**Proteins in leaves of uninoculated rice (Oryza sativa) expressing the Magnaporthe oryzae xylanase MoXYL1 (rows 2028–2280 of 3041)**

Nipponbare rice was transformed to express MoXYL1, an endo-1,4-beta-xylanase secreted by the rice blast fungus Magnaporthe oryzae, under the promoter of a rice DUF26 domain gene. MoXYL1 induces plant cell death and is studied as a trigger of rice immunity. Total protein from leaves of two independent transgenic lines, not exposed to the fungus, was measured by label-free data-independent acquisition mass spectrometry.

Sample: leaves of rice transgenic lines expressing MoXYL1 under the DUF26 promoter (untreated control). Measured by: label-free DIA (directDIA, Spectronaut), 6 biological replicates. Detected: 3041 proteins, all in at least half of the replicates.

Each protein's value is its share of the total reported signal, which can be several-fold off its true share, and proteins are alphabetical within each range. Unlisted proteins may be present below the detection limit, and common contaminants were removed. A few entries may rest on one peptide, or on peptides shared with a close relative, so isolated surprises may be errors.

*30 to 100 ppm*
gene name	protein
ABCG40	ABC transporter G family member 40
ASA1	Anthranilate synthase alpha subunit 1, chloroplastic
BASS5	Probable sodium/metabolite cotransporter BASS5, chloroplastic
BGLU28	Beta-glucosidase 28
CDKE-1	Cyclin-dependent kinase E-1
CDKG-2	Cyclin-dependent kinase G-2
CYP71P1	Tryptamine 5-hydroxylase
DAO	2-oxoglutarate-dependent dioxygenase DAO
GCN5	Histone acetyltransferase GCN5
GH3.7	Probable indole-3-acetic acid-amido synthetase GH3.7
KIN5A	Kinesin-like protein KIN-5A
LOC_Os03g06240	YTH domain-containing family protein
LOC_Os03g06950	Ubiquitin carboxyl-terminal hydrolase family protein, expressed
LOC_Os03g07800	Os03g0174100 protein
LOC_Os03g16960	33 kDa secretory protein, putative, expressed
LOC_Os03g20640	Expressed protein
LOC_Os03g22900	Chromatin-remodeling ATPase INO80
LOC_Os03g38990	DNA helicase
LOC_Os03g44830	Expressed protein
LOC_Os03g46390	Os03g0666500 protein
LOC_Os03g46740	ABC transporter family protein, expressed
LOC_Os03g51520	Fip1 motif family protein, expressed
LOC_Os03g52880	Transposon protein, putative, Mutator sub-class, expressed
LOC_Os03g56869	ribose-5-phosphate isomerase
LOC_Os03g64170	GDSL-like Lipase/Acylhydrolase family protein, expressed
LOC_Os10g20600	Os10g0346200 protein
LOC_Os10g25090	Leucine-rich repeat transmembrane protein kinase, putative, expressed
LOC_Os10g30100	Nucleolar protein, putative, expressed
LOC_Os10g31810	Expressed protein
LOC_Os10g34480	Cytochrome P450 family protein, expressed
LOC_Os10g40050	Os10g0548200 protein
LOC_Os10g41520	Casein kinase II subunit beta
LOC_Os10g42320	60S ribosomal export protein NMD3
LOC_Os10g42830	Os10g0579200 protein
LOC_Os11g05650	Dcp1-like decapping family, putative
LOC_Os11g06440	Expressed protein
LOC_Os11g37640	ADP-ribosylation factor-like protein 5, putative, expressed
LOC_Os12g07350	tRNA-nucleotidyltransferase, putative, expressed
LOC_Os12g09570	AIG1 family protein, expressed
LOC_Os12g10640	Expressed protein
LOC_Os12g28137	ATPase, AAA family protein
LOC_Os12g36180	Expressed protein
MAP70.3	Microtubule-associated protein 70-3
MSBP1	Membrane steroid-binding protein 1
Os03g0417800	Protein SPIRAL1-like 1
Os04g0614500	Probable gamma-aminobutyrate transaminase 2, mitochondrial
Os06g0128200	LIMR family protein Os06g0128200
Os06g0489200	G patch domain-containing protein TGH homolog
PTAC12	Protein PLASTID TRANSCRIPTIONALLY ACTIVE 12, chloroplastic
RF2b	Transcription factor RF2b
RPA2B	Replication protein A 32 kDa subunit B
SAPK7	Serine/threonine-protein kinase SAPK7
SCAMP3	Secretory carrier-associated membrane protein 3
SPL15	Squamosa promoter-binding-like protein 15

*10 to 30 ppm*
gene	description
ADF3	Actin-depolymerizing factor 3
AOX1C	Ubiquinol oxidase 1c, mitochondrial
APX3	Probable L-ascorbate peroxidase 3, peroxisomal
APY2	Probable apyrase 2
ARP2	Actin-related protein 2
BAMY2	Beta-amylase 2, chloroplastic
BGLU30	Beta-glucosidase 30
CCC1	Cation-chloride cotransporter 1
CCR1	Cinnamoyl-CoA reductase 1
CCS1	Cytochrome c biogenesis protein CCS1, chloroplastic
CHR719	Probable ATP-dependent DNA helicase CHR719
CIN3	Beta-fructofuranosidase, insoluble isoenzyme 3
CML1	Calmodulin-like protein 1
COX5C	Cytochrome c oxidase subunit 5C
CSLD2	Cellulose synthase-like protein D2
CYP701A8	Ent-sandaracopimaradiene 3-hydroxylase
D3	F-box/LRR-repeat MAX2 homolog
DAPB2	Probable 4-hydroxy-tetrahydrodipicolinate reductase 2, chloroplastic
DMAS1	Deoxymugineic acid synthase 1
DUT	Deoxyuridine 5'-triphosphate nucleotidohydrolase
ERS1	Probable ethylene response sensor 1
FTIP1	FT-interacting protein 1
GINT1	Glucosamine inositolphosphorylceramide transferase 1
GL1-1	Very-long-chain aldehyde decarbonylase GL1-1
GPA1	Guanine nucleotide-binding protein alpha-1 subunit
HAK14	Probable potassium transporter 14
HAK15	Probable potassium transporter 15
HK5	Probable histidine kinase 5
HXK4	Hexokinase-4, chloroplastic
IRL5	Plant intracellular Ras-group-related LRR protein 5
IRL6	Plant intracellular Ras-group-related LRR protein 6
IRL8	Plant intracellular Ras-group-related LRR protein 8
ISA2	Isoamylase 2, chloroplastic
ITPK6	Inositol-tetrakisphosphate 1-kinase 6
KIN14C/KIN14K	Kinesin-like protein KIN-14C
KPHMT1	3-methyl-2-oxobutanoate hydroxymethyltransferase 1, mitochondrial
LOC_Os03g02400	Plastocyanin-like domain containing protein, expressed
LOC_Os03g02450	pyridoxal 5'-phosphate synthase
LOC_Os03g02600	Riboflavin biosynthesis protein PYRD, chloroplastic
LOC_Os03g03460	C-terminal binding protein
LOC_Os03g04710	Expressed protein
LOC_Os03g05330	HEAT repeat family protein, expressed
LOC_Os03g05390	Os03g0147400 protein
LOC_Os03g06290	PA domain containing protein, expressed
LOC_Os03g06330	non-specific serine/threonine protein kinase
LOC_Os03g06930	Associated with HOX family protein, expressed
LOC_Os03g07580	Nucleoporin family protein, putative, expressed
LOC_Os03g08270	Ataxin-2 C-terminal region family protein, expressed
LOC_Os03g10400	Peptidylprolyl isomerase, putative, expressed
LOC_Os03g10990	Os03g0207900 protein
LOC_Os03g11470	Activating signal cointegrator 1 complex subunit 3, putative, expressed
LOC_Os03g12140	glucan endo-1,3-beta-D-glucosidase
LOC_Os03g13220	Expressed protein
LOC_Os03g14290	Expressed protein
LOC_Os03g16950	33 kDa secretory protein, putative, expressed
LOC_Os03g17730	Arogenate dehydratase
LOC_Os03g17900	Hydrolase, alpha/beta fold family protein, expressed
LOC_Os03g19350	Lon protease homolog, mitochondrial
LOC_Os03g19650	Os03g0309800 protein
LOC_Os03g19680	Enoyl-CoA hydratase/isomerase family protein, expressed
LOC_Os03g20010	NifU-like domain containing protein, expressed
LOC_Os03g21680	Phospholipid-transporting ATPase
LOC_Os03g24450	Expressed protein
LOC_Os03g25110	Expressed protein
LOC_Os03g25270	Os03g0367900 protein
LOC_Os03g26200	Methyltransferase
LOC_Os03g27019	Expressed protein
LOC_Os03g28300	Os03g0401100 protein
LOC_Os03g29980	ACT domain-containing protein ACR
LOC_Os03g31010	Expressed protein
LOC_Os03g35340	Expressed protein
LOC_Os03g42050	Importin-beta N-terminal domain containing protein, expressed
LOC_Os03g42880	Expressed protein
LOC_Os03g44310	Translation initiation factor eIF2B subunit delta
LOC_Os03g45619	Cytochrome P450 family protein, expressed
LOC_Os03g46480	RanBP1 domain containing protein, expressed
LOC_Os03g48260	Expressed protein
LOC_Os03g48300	Inositol hexakisphosphate and diphosphoinositol-pentakisphosphate kinase
LOC_Os03g50390	non-specific serine/threonine protein kinase
LOC_Os03g50440	Os03g0712300 protein
LOC_Os03g51550	Os03g0725400 protein
LOC_Os03g51640	Expressed protein
LOC_Os03g52770	Vacuolar protein sorting-associated protein 51 homolog
LOC_Os03g53590	Expressed protein
LOC_Os03g55350	Cucumisin-like serine protease, putative, expressed
LOC_Os03g55570	SWIB complex BAF60b domain-containing protein, putative, expressed
LOC_Os03g55704	Expressed protein
LOC_Os03g56420	Dehydrogenase, putative, expressed
LOC_Os03g56470	non-specific serine/threonine protein kinase
LOC_Os03g57040	AP complex subunit sigma
LOC_Os03g57160	Expressed protein
LOC_Os03g57640	Os03g0790500 protein
LOC_Os03g58430	40S ribosomal protein S15, putative, expressed
LOC_Os03g59470	Protein phosphatase
LOC_Os03g61060	Protein kinase domain containing protein, expressed
LOC_Os03g61090	Expressed protein
LOC_Os03g63250	Conserved oligomeric Golgi complex subunit 2
LOC_Os03g63330	aspartate kinase
LOC_Os03g63450	Os03g0851500 protein
LOC_Os03g63900	Os03g0856000 protein
LOC_Os03g64190	La domain containing protein, expressed
LOC_Os03g64320	Expressed protein
LOC_Os10g08940	Phosphatidylinositolglycan class O, putative, expressed
LOC_Os10g25430	Serine-threonine protein phosphatase, putative, expressed
LOC_Os10g26140	Colon cancer-associated protein Mic1-like containing protein, expressed
LOC_Os10g30190	Os10g0438000 protein
LOC_Os10g31770	Pleckstriny domain-containing protein, putative, expressed
LOC_Os10g31830	Os10g0456600 protein
LOC_Os10g33040	non-specific serine/threonine protein kinase
LOC_Os10g33750	Transposon protein, putative, CACTA, En/Spm sub-class
LOC_Os10g34370	Expressed protein
LOC_Os10g35550	U5 snRNP-associated 102 kDa protein, putative, expressed
LOC_Os10g36490	Tubulin folding cofactor D, putative, expressed
LOC_Os10g36530	MutS domain V family protein, expressed
LOC_Os10g36870	Os10g0512700 protein
LOC_Os10g37160	Os10g0515900 protein
LOC_Os10g37980	Chorismate mutase/prephenate dehydratase
LOC_Os10g38600	Glutathione S-transferase
LOC_Os10g40570	Flavin-containing monooxygenase
LOC_Os10g42840	NADH dehydrogenase [ubiquinone] 1 alpha subcomplex subunit 12
LOC_Os11g01040	Hydrolase, alpha/beta fold family protein
LOC_Os11g01270	Mitochondrial substrate carrier family protein, putative, expressed
LOC_Os11g02180	Dual specificity phosphatase, catalytic domain containing protein, expressed
LOC_Os11g03780	non-reducing end alpha-L-arabinofuranosidase
LOC_Os11g03990	Glutamate-rich WD repeat-containing protein 1, putative, expressed
LOC_Os11g04950	Expressed protein
LOC_Os11g06170	BZIP-like protein
LOC_Os11g06860	Expressed protein
LOC_Os11g10050	G-protein alpha subunit, putative, expressed
LOC_Os11g11070	mRNA guanylyltransferase
LOC_Os11g11100	BZIP transcription factor family protein, expressed
LOC_Os11g16430	Diphthamide biosynthesis protein 2 containing protein, expressed
LOC_Os11g25860	Os11g0445300 protein
LOC_Os11g28980	Gpi16 subunit, GPI transamidase component family protein, expressed
LOC_Os11g29230	Os11g0482400 protein
LOC_Os11g32240	Obtusifoliol 14-alpha demethylase
LOC_Os11g34090	Uncharacterized protein
LOC_Os11g34200	CCAAT transcription factor
LOC_Os11g36060	Os11g0568600 protein
LOC_Os11g37050	Leucine Rich Repeat family protein, expressed
LOC_Os11g39160	NB-ARC domain containing protein
LOC_Os11g39320	NB-ARC domain containing protein, expressed
LOC_Os11g42450	Leucine Rich Repeat family protein, expressed
LOC_Os11g44810	Auxin-repressed protein-like protein ARP1, putative, expressed
LOC_Os11g45540	Protein kinase domain containing protein, expressed
LOC_Os12g03340	Expressed protein
LOC_Os12g07150	Amidase family protein, expressed
LOC_Os12g12120	Leucine Rich Repeat family protein, expressed
LOC_Os12g17070	Radical S-adenosyl methionine domain-containing protein 1, mitochondrial
LOC_Os12g18729	Expressed protein
LOC_Os12g18860	Expressed protein
LOC_Os12g19030	Copine, putative, expressed
LOC_Os12g32250	WRKY transcription factor WRKY24
LOC_Os12g39320	Early-responsive to dehydration protein, putative, expressed
LOC_Os12g39370	Expressed protein
LOC_Os12g41190	Os12g0604800 protein
LOC_Os12g43880	Expressed protein
MPK5	Mitogen-activated protein kinase 5
MRS2-I	Magnesium transporter MRS2-I
MST6	Sugar transport protein MST6
NCBP	Eukaryotic translation initiation factor NCBP
Os01g0166100	Probable staphylococcal-like nuclease CAN1
Os01g0208600	SCAR-like protein 2
Os01g0616400	Zinc finger CCCH domain-containing protein 8
Os01g0618400	DEAD-box ATP-dependent RNA helicase 25
Os01g0744400	Golgin-84
Os01g0957000	Probable NAD kinase 1
Os02g0224200	Serine/threonine protein phosphatase 2A 55 kDa regulatory subunit B beta isoform
Os02g0567100	Thioredoxin-like 4, chloroplastic
Os02g0641800	DEAD-box ATP-dependent RNA helicase 8
Os03g0429000	Cysteine proteinase inhibitor 8
Os04g0394300	Zinc finger CCCH domain-containing protein 27
Os04g0669500	Probable carboxylesterase Os04g0669500
Os05g0404000	Transcription termination factor MTERF4, chloroplastic
Os07g0679700	B3 domain-containing protein Os07g0679700
Os09g0567700	Protein HIRA
Os10g0138100	Probable aldehyde oxidase 1
PDF1A	Peptide deformylase 1A, chloroplastic
PDIL5-1	Protein disulfide isomerase-like 5-1
PHT1-5	Probable inorganic phosphate transporter 1-5
PHT4;1	Probable anion transporter 1, chloroplastic
PRMT6.1	Probable protein arginine N-methyltransferase 6.1
QSOX1	Sulfhydryl oxidase 1
RAPTOR2	Regulatory-associated protein of TOR 2
RFC1	Replication factor C subunit 1
RFC3	Replication factor C subunit 3
ROC3	Homeobox-leucine zipper protein ROC3
ROC5	Homeobox-leucine zipper protein ROC5
SAPK1	Serine/threonine-protein kinase SAPK1
SHL2	Probable RNA-dependent RNA polymerase SHL2
SIZ1	E3 SUMO-protein ligase SIZ1
SS1	Soluble starch synthase 1, chloroplastic/amyloplastic
SWI3A	SWI/SNF complex subunit SWI3A homolog
TATA	Sec-independent protein translocase protein TATA, chloroplastic
UBP5	Inactive ubiquitin-specific protease 5
VPS9A	Vacuolar protein sorting-associated protein 9A
WSS1	Receptor protein kinase WSS1
XCT	Protein XAP5 CIRCADIAN TIMEKEEPER
ZHD10	Zinc-finger homeodomain protein 10